Tef, Thyrotroph embryonic factor in Mus musculus

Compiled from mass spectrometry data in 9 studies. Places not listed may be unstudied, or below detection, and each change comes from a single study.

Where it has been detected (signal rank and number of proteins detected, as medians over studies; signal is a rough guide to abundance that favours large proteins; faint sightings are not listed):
- forebrain excitatory neurons	#2200 of 4700 (1 study)
- kidney glomerulus	#5400 of 8800 (1 study)

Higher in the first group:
- liver of mice; treadmill exercise training vs sedentary, both on a high-fat diet: 1.9-fold (n=8)
- mouse MBEC4 brain microvascular endothelial cells; low arginine vs normal arginine medium, both with DMSO: 1.5-fold (n=3)
- mouse MBEC4 brain microvascular endothelial cells; low arginine vs normal arginine medium, both with GCN2iB: 2.1-fold (n=3)
- mouse MBEC4 brain microvascular endothelial cells; GCN2iB vs DMSO, in low arginine medium: 2-fold (n=3)
- murine T cells; hypoxia vs normoxia, wild type: 1.8-fold (n=4)

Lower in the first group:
- mouse embryonic stem cells (E14TG2a) differentiated towards epiblast-like cells; 48 h of epiblast-like cell induction vs untreated: 2.9-fold (n=4)
- Lin-negative leukemia stem cells sorted from spleens of leukemic mice; Slc6a6 (TauT) knockout vs wild type: 2.3-fold (n=5)

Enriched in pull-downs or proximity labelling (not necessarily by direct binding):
- anti-PROX1 and control IgG chromatin pull-downs from crosslinked nuclear extracts of liver of adult C57BL/6N mice; PROX1 pull-down vs control IgG: 2-fold (n=4)

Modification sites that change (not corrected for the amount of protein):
- S30 phosphorylation (Q9JLC6): mouse 3T3-L1 adipocytes differentiated in culture; insulin (100 nM, 10 min) vs no insulin, in control cells: quantified only in control insulin (n=6)
- S30 phosphorylation (Q9JLC6): mouse 3T3-L1 adipocytes differentiated in culture; insulin (100 nM, 10 min) vs no insulin, in MPQ-treated cells: quantified only in MPQ insulin (n=4)